**Klebsiella pneumoniae cybC, Cytochrome b(562) [A6THE9]**

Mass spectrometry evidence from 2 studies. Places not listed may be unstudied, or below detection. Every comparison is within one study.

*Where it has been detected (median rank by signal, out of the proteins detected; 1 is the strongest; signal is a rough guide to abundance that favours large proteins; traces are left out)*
  cultured cells — #430 of 1900 (2 studies, 410 to 450)

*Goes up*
  PaDBS1R1-resistant Klebsiella pneumoniae grown in LB medium vs PaDBS1R1-sensitive Klebsiella pneumoniae grown in LB medium | resistant vs sensitive strain, both grown with 5.8 µmol/L PaDBS1R1 | 4.4x (n=3)

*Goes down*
  PaDBS1R1-sensitive Klebsiella pneumoniae grown in LB medium | PaDBS1R1 (5.8 µmol/L) vs untreated, in sensitive strain | 3.6x (n=3)